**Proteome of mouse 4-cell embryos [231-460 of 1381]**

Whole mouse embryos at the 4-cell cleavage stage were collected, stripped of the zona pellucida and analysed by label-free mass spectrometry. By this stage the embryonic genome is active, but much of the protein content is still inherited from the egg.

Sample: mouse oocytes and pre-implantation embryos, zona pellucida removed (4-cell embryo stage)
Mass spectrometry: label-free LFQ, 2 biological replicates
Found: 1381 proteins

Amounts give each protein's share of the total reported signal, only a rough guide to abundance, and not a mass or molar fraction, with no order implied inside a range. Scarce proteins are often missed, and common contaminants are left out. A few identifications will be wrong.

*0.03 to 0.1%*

| gene | protein name |
| --- | --- |
| Ahsa1 | Activator of 90 kDa heat shock protein ATPase homolog 1 |
| Akr7a2 | Aflatoxin B1 aldehyde reductase member 2 |
| Astl | Astacin-like metalloendopeptidase |
| Atg16l1 | Autophagy-related protein 16-1 |
| Atp2a2 | Sarcoplasmic/endoplasmic reticulum calcium ATPase 2 |
| Bub1b | Mitotic checkpoint serine/threonine-protein kinase BUB1 beta |
| Calm3/Calm2/Calm1/… | Calmodulin-3 |
| Canx | Calnexin |
| Cops3 | COP9 signalosome complex subunit 3 |
| Cops7a | COP9 signalosome complex subunit 7a |
| Ctps1 | CTP synthase 1 |
| Daglb | Diacylglycerol lipase-beta |
| Ddx3x/D1Pas1 | ATP-dependent RNA helicase DDX3X |
| Dlst | Dihydrolipoyllysine-residue succinyltransferase component of 2-oxoglutarate dehydrogenase complex, mitochondrial |
| Eef1d | Elongation factor 1-delta |
| Eif5a | Eukaryotic translation initiation factor 5A-1 |
| Fahd2a | Oxaloacetate tautomerase Fahd2a, mitochondrial |
| Gnpda2 | Glucosamine-6-phosphate deaminase 2 |
| Gps1 | COP9 signalosome complex subunit 1 |
| Hadha | Trifunctional enzyme subunit alpha, mitochondrial |
| Hsd17b10 | 3-hydroxyacyl-CoA dehydrogenase type-2 |
| Ipo5 | Importin-5 |
| Myl6 | Myosin light polypeptide 6 |
| Nsfl1c | NSFL1 cofactor p47 |
| Pdia4 | Protein disulfide-isomerase A4 |
| Pitrm1 | Presequence protease, mitochondrial |
| Polr2g | DNA-directed RNA polymerase II subunit RPB7 |
| Psma6 | Proteasome subunit alpha type-6 |
| Psmd9 | 26S proteasome non-ATPase regulatory subunit 9 |
| Qdpr | Dihydropteridine reductase |
| Rab4a | Ras-related protein Rab-4A |
| Rab5c | Ras-related protein Rab-5C |
| Rac1/Rac2/Rac3 | Ras-related C3 botulinum toxin substrate 1 |
| Rars1 | Arginine--tRNA ligase, cytoplasmic |
| Rhpn2 | Rhophilin-2 |
| Rnf114 | E3 ubiquitin-protein ligase RNF114 |
| Tacc3 | Transforming acidic coiled-coil-containing protein 3 |
| Tmem14c | Transmembrane protein 14C |
| Tubb5 | Tubulin beta-5 chain |
| Txnrd1 | Thioredoxin reductase 1, cytoplasmic |
| Uba6 | Ubiquitin-like modifier-activating enzyme 6 |
| Uqcrc2 | Cytochrome b-c1 complex subunit 2, mitochondrial |

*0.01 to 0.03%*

| symbol | description |
| --- | --- |
| Aco1 | Cytoplasmic aconitate hydratase |
| Acp1 | Low molecular weight phosphotyrosine protein phosphatase |
| Acsl1 | Long-chain-fatty-acid--CoA ligase 1 |
| Actr3 | Actin-related protein 3 |
| Ada | Adenosine deaminase |
| Adh5 | Alcohol dehydrogenase class-3 |
| Adk | Adenosine kinase |
| Adprh | ADP-ribosylhydrolase ARH1 |
| Ahcy | Adenosylhomocysteinase |
| Akap12 | A-kinase anchor protein 12 |
| Aldh4a1 | Delta-1-pyrroline-5-carboxylate dehydrogenase, mitochondrial |
| Apoo | MICOS complex subunit Mic26 |
| Arcn1 | Coatomer subunit delta |
| Arf5 | ADP-ribosylation factor 5 |
| Atg5 | Autophagy protein 5 |
| Atl1 | Atlastin-1 |
| Atp5f1c | ATP synthase F(1) complex subunit gamma, mitochondrial |
| Atp5pb | ATP synthase peripheral stalk subunit b, mitochondrial |
| Atp6v1b2 | V-type proton ATPase subunit B, brain isoform |
| Atp6v1g1 | V-type proton ATPase subunit G 1 |
| Carhsp1 | Calcium-regulated heat stable protein 1 |
| Ccdc6 | Coiled-coil domain-containing protein 6 |
| Cdk1 | Cyclin-dependent kinase 1 |
| Chchd2 | Coiled-coil-helix-coiled-coil-helix domain-containing protein 2 |
| Chchd3 | MICOS complex subunit Mic19 |
| Ckap5 | Cytoskeleton-associated protein 5 |
| Copg1 | Coatomer subunit gamma-1 |
| Cops2 | COP9 signalosome complex subunit 2 |
| Cops5 | COP9 signalosome complex subunit 5 |
| Cops6 | COP9 signalosome complex subunit 6 |
| Cops8 | COP9 signalosome complex subunit 8 |
| Copz1 | Coatomer subunit zeta-1 |
| Coro1c | Coronin-1C |
| Cox5a | Cytochrome c oxidase subunit 5A, mitochondrial |
| Cpt2 | Carnitine O-palmitoyltransferase 2, mitochondrial |
| Crym | Ketimine reductase mu-crystallin |
| Cse1l | Exportin-2 |
| Cyb5a | Cytochrome b5 |
| Cyb5b | Cytochrome b5 type B |
| Cyb5r3 | NADH-cytochrome b5 reductase 3 |
| Ddost | Dolichyl-diphosphooligosaccharide--protein glycosyltransferase 48 kDa subunit |
| Ddt | D-dopachrome decarboxylase |
| Diaph1 | Protein diaphanous homolog 1 |
| Dlat | Dihydrolipoyllysine-residue acetyltransferase component of pyruvate dehydrogenase complex, mitochondrial |
| Dnaja1 | DnaJ homolog subfamily A member 1 |
| Dnaja4 | DnaJ homolog subfamily A member 4 |
| Dnajc7 | DnaJ homolog subfamily C member 7 |
| Edc4 | Enhancer of mRNA-decapping protein 4 |
| Eif2s1 | Eukaryotic translation initiation factor 2 subunit 1 |
| Eif2s3x/Eif2s3y | Eukaryotic translation initiation factor 2 subunit 3, X-linked |
| Eif4e3 | Eukaryotic translation initiation factor 4E type 3 |
| Eprs1 | Bifunctional glutamate/proline--tRNA ligase |
| Etfb | Electron transfer flavoprotein subunit beta |
| Fam151a | Protein FAM151A |
| Fam3c | Protein FAM3C |
| Fbp1 | Fructose-1,6-bisphosphatase 1 |
| Fh | Fumarate hydratase, mitochondrial |
| Fkbp4 | Peptidyl-prolyl cis-trans isomerase FKBP4 |
| Galm | Galactose mutarotase |
| Gars1 | Glycine--tRNA ligase |
| Gatd3 | Glutamine amidotransferase-like class 1 domain-containing protein 3, mitochondrial |
| Gbe1 | 1,4-alpha-glucan-branching enzyme |
| Get3 | ATPase GET3 |
| Glmn | Glomulin |
| Glrx5 | Glutaredoxin-related protein 5, mitochondrial |
| Gstt2 | Glutathione S-transferase theta-2 |
| Gys1 | Glycogen [starch] synthase, muscle |
| Hadhb | Trifunctional enzyme subunit beta, mitochondrial |
| Hnrnpa1 | Heterogeneous nuclear ribonucleoprotein A1 |
| Hnrnpa2b1 | Heterogeneous nuclear ribonucleoproteins A2/B1 |
| Hspa4l | Heat shock 70 kDa protein 4L |
| Hyou1 | Hypoxia up-regulated protein 1 |
| Iars1 | Isoleucine--tRNA ligase, cytoplasmic |
| Idh1 | Isocitrate dehydrogenase [NADP] cytoplasmic |
| Isyna1 | Inositol-3-phosphate synthase 1 |
| Lamp1 | Lysosome-associated membrane glycoprotein 1 |
| Lrrc47 | Leucine-rich repeat-containing protein 47 |
| Lrrc59 | Leucine-rich repeat-containing protein 59 |
| Map4 | Microtubule-associated protein 4 |
| Mif | Macrophage migration inhibitory factor |
| Myl12b/Myl9 | Myosin regulatory light chain 12B |
| Myo5b | Unconventional myosin-Vb |
| Naa50 | N-alpha-acetyltransferase 50 |
| Naca | Nascent polypeptide-associated complex subunit alpha |
| Nasp | Nuclear autoantigenic sperm protein |
| Naxe | NAD(P)H-hydrate epimerase |
| Nceh1 | Neutral cholesterol ester hydrolase 1 |
| Nexn | Nexilin |
| Nipsnap1 | Protein NipSnap homolog 1 |
| Nlrp4e | NACHT, LRR and PYD domains-containing protein 4E |
| Nme1 | Nucleoside diphosphate kinase A |
| Npm1 | Nucleophosmin |
| Nutf2 | Nuclear transport factor 2 |
| Oog1 | Oogenesin-1 |
| Pa2g4 | Proliferation-associated protein 2G4 |
| Pabpc1 | Polyadenylate-binding protein 1 |
| Pacsin2 | Protein kinase C and casein kinase substrate in neurons protein 2 |
| Pafah1b1 | Platelet-activating factor acetylhydrolase IB subunit beta |
| Pafah1b3 | Platelet-activating factor acetylhydrolase IB subunit alpha1 |
| Pc | Pyruvate carboxylase, mitochondrial |
| Pcbp1 | Poly(rC)-binding protein 1 |
| Pdhb | Pyruvate dehydrogenase E1 component subunit beta, mitochondrial |
| Pdzk1 | Na(+)/H(+) exchange regulatory cofactor NHE-RF3 |
| Pfdn1 | Prefoldin subunit 1 |
| Pfdn2 | Prefoldin subunit 2 |
| Pgam1 | Phosphoglycerate mutase 1 |
| Ppa1 | Inorganic pyrophosphatase |
| Ppp1ca | Serine/threonine-protein phosphatase PP1-alpha catalytic subunit |
| Ppp2r1a | Serine/threonine-protein phosphatase 2A 65 kDa regulatory subunit A alpha isoform |
| Prdx3 | Thioredoxin-dependent peroxide reductase, mitochondrial |
| Prune1 | Exopolyphosphatase PRUNE1 |
| Psma3 | Proteasome subunit alpha type-3 |
| Psma4 | Proteasome subunit alpha type-4 |
| Psma5 | Proteasome subunit alpha type-5 |
| Psma7 | Proteasome subunit alpha type-7 |
| Psmb5 | Proteasome subunit beta type-5 |
| Psmb6 | Proteasome subunit beta type-6 |
| Psmd11 | 26S proteasome non-ATPase regulatory subunit 11 |
| Psmd2 | 26S proteasome non-ATPase regulatory subunit 2 |
| Pycr3 | Pyrroline-5-carboxylate reductase 3 |
| Qars1 | Glutamine--tRNA ligase |
| Rab1b | Ras-related protein Rab-1B |
| Rab3gap1 | Rab3 GTPase-activating protein catalytic subunit |
| Rab3gap2 | Rab3 GTPase-activating protein non-catalytic subunit |
| Rack1 | Small ribosomal subunit protein RACK1 |
| Rad23b | UV excision repair protein RAD23 homolog B |
| Ranbp1 | Ran-specific GTPase-activating protein |
| Reep5 | Receptor expression-enhancing protein 5 |
| Rgn | Regucalcin |
| Rhoa/Rhoc | Transforming protein RhoA |
| Rhot1 | Mitochondrial Rho GTPase 1 |
| Rpl11 | Large ribosomal subunit protein uL5 |
| Rpl12 | Large ribosomal subunit protein uL11 |
| Rpl23a | Large ribosomal subunit protein uL23 |
| Rpl30 | Large ribosomal subunit protein eL30 |
| Rplp0 | Large ribosomal subunit protein uL10 |
| Rpn1 | Dolichyl-diphosphooligosaccharide--protein glycosyltransferase subunit 1 |
| Rpn2 | Dolichyl-diphosphooligosaccharide--protein glycosyltransferase subunit 2 |
| Rps11 | Small ribosomal subunit protein uS17 |
| Rps13 | Small ribosomal subunit protein uS15 |
| Rps16 | Small ribosomal subunit protein uS9 |
| Rps18 | Small ribosomal subunit protein uS13 |
| Rps19 | Small ribosomal subunit protein eS19 |
| Rps25 | Small ribosomal subunit protein eS25 |
| Rps3 | Small ribosomal subunit protein uS3 |
| Rps4x | Small ribosomal subunit protein eS4 |
| Rps8 | Small ribosomal subunit protein eS8 |
| Rpsa | Small ribosomal subunit protein uS2 |
| Sdha | Succinate dehydrogenase [ubiquinone] flavoprotein subunit, mitochondrial |
| Sec22b | Vesicle-trafficking protein SEC22b |
| Sec31a | Protein transport protein Sec31A |
| Slc25a15 | Mitochondrial ornithine transporter 1 |
| Slc25a4 | ADP/ATP translocase 1 |
| Snx12 | Sorting nexin-12 |
| Spr | Sepiapterin reductase |
| Stoml2 | Stomatin-like protein 2, mitochondrial |
| Sub1 | Activated RNA polymerase II transcriptional coactivator p15 |
| Sypl1 | Synaptophysin-like protein 1 |
| Tbca | Tubulin-specific chaperone A |
| Tfam | Transcription factor A, mitochondrial |
| Tigar | Fructose-2,6-bisphosphatase TIGAR |
| Tmed10 | Transmembrane emp24 domain-containing protein 10 |
| Tmed9 | Transmembrane emp24 domain-containing protein 9 |
| Tpd52 | Tumor protein D52 |
| Tpmt | Thiopurine S-methyltransferase |
| Trim28 | Transcription intermediary factor 1-beta |
| Ttc9c | Tetratricopeptide repeat protein 9C |
| Tuba1b | Tubulin alpha-1B chain |
| Tubb2b | Tubulin beta-2B chain |
| Tubb3 | Tubulin beta-3 chain |
| Tufm | Elongation factor Tu, mitochondrial |
| Txndc5 | Thioredoxin domain-containing protein 5 |
| Ube2g1 | Ubiquitin-conjugating enzyme E2 G1 |
| Ube2n | Ubiquitin-conjugating enzyme E2 N |
| Ubqln1 | Ubiquilin-1 |
| Ubr4 | E3 ubiquitin-protein ligase UBR4 |
| Upp1 | Uridine phosphorylase 1 |
| Uqcrc1 | Cytochrome b-c1 complex subunit 1, mitochondrial |
| Uso1 | General vesicular transport factor p115 |
| Usp15 | Ubiquitin carboxyl-terminal hydrolase 15 |
| Usp5 | Ubiquitin carboxyl-terminal hydrolase 5 |
| Vamp3/Vamp2 | Vesicle-associated membrane protein 3 |
| Vdac1 | Non-selective voltage-gated ion channel VDAC1 |
| Vdac2 | Non-selective voltage-gated ion channel VDAC2 |
| Vma22 | Vacuolar ATPase assembly protein VMA22 |
| Xpo1 | Exportin-1 |
| Xpo7 | Exportin-7 |
| Zp2 | Zona pellucida sperm-binding protein 2 |